**Cell cycle regulator of non-homologous end joining (Cyren) in Mus musculus**

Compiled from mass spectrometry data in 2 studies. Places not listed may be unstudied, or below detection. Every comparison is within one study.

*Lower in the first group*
splenic follicular B cells from mice, sorted and activated in culture with anti-IgM and IL-4 for 24 h; Myc knockout vs control: quantified only in Control (n=3)

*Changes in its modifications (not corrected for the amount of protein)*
S122 phosphorylation (Q8BHZ5): mouse Ba/F3 pro-B cells expressing JAK2; JAK2 V617F vs wild-type JAK2, both untreated: quantified only in V617F untreated (n=4)
S122 phosphorylation (Q8BHZ5): mouse Ba/F3 pro-B cells expressing JAK2; ruxolitinib and EPO vs EPO alone, wild-type JAK2: 1.9× higher (n=4)
S132 phosphorylation (Q8BHZ5): mouse Ba/F3 pro-B cells expressing JAK2; JAK2 V617F vs wild-type JAK2, both untreated: quantified only in V617F untreated (n=4)
S132 phosphorylation (Q8BHZ5): mouse Ba/F3 pro-B cells expressing JAK2; ruxolitinib and EPO vs EPO alone, wild-type JAK2: 1.9× higher (n=4)